== ER export of PMA1 protein 1 (EXP1), Saccharomyces cerevisiae ==

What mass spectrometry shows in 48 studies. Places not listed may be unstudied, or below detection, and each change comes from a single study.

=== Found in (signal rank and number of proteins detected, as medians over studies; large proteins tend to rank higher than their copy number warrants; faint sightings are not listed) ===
- colonies — rank 980 of 2500 (1 study)
- cultured cells — rank 1500 of 3600 (40 studies, middle half 1200 to 2000)

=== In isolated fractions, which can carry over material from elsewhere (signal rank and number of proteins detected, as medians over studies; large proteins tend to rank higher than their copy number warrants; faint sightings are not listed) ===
- cultured cells, ER membranes, Elo3 immunoisolation — rank 170 of 2100 (1 study)
- cultured cells, 6,000 g pellet — rank 240 of 4000 (1 study)
- cultured cells, ER membranes, Rtn1 immunoisolation — rank 210 of 1600 (1 study)
- cultured cells, 3,000 g pellet — rank 330 of 3900 (1 study)
- cultured cells, 12,000 g pellet — rank 320 of 3600 (1 study)
- cultured cells, 1,000 g pellet — rank 370 of 3900 (1 study)
- cultured cells, 24,000 g pellet — rank 400 of 3400 (1 study)
- cultured cells, vacuolar membrane — rank 460 of 2600 (1 study)
- cultured cells, 78,000 g pellet — rank 610 of 2800 (1 study)
- cultured cells, carbonate-washed membranes — rank 680 of 2900 (1 study)
- cultured cells, mitochondria — rank 910 of 3500 (2 studies, 710 to 1100)

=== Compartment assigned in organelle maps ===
- endoplasmic reticulum — yeast cells

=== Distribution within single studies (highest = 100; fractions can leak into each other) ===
- fractions of cultured cells: ER membranes, Rtn1 immunoisolation 100, carbonate-washed membranes 20, crude membranes 8, whole 4
- fractions of cultured cells: 6,000 g pellet 100, 3,000 g pellet 92, 1,000 g pellet 63, 12,000 g pellet 51, down to 78,000 g pellet 19

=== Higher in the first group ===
- oleate vs glucose as carbon source, in whole cells of Saccharomyces cerevisiae strain BY4741: 3.1× (n=4)

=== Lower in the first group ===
- 37 °C for 60 min vs 25 °C, Hsf1-depleted Msn2/4-deleted cells, in Saccharomyces cerevisiae cells: 2.9× (n=3)
- Hsf1 depletion with Msn2/Msn4 deletion vs wild type, at 37 °C for 60 min, in Saccharomyces cerevisiae cells: 2.7× (n=3)
- desiccated and rehydrated soluble fraction vs total lysate, in clarified lysate of Saccharomyces cerevisiae BY4742 cells from log-phase culture: 3.3× (n=3)
- 8 mM DTT (2 h) vs untreated, in whole-cell homogenate of Saccharomyces cerevisiae (strain SSY122) cells grown in SCD medium: 1.8× (n=3)

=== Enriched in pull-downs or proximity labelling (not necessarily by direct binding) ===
- ALFA-tagged Lcb1 pull-down vs untagged control pull-down, in anti-ALFA pull-downs from Saccharomyces cerevisiae cells: quantified only in Lcb1 wild type (n=3)

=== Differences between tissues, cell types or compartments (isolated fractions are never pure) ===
- Elo3-isolated ER membranes vs whole cell lysate, in Saccharomyces cerevisiae cells expressing Elo3 bait grown in SCD complete medium: 24× higher (n=3)
- Rtn1-isolated ER membranes vs whole cell lysate, in Saccharomyces cerevisiae cells expressing Rtn1 bait grown in SCD complete medium: 22× higher (n=3)

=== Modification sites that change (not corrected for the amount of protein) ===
- S83 phosphorylation (Q07541): rapamycin for 1 h vs untreated, in npr1 deletion cells, in Saccharomyces cerevisiae cells grown in synthetic dextrose complete medium: 1.5× higher (n=3)
- S83 phosphorylation (Q07541): nitrogen starvation vs exponential growth, wild type, in Saccharomyces cerevisiae wild-type cells grown in synthetic dextrose complete medium: 1.8× higher (n=6)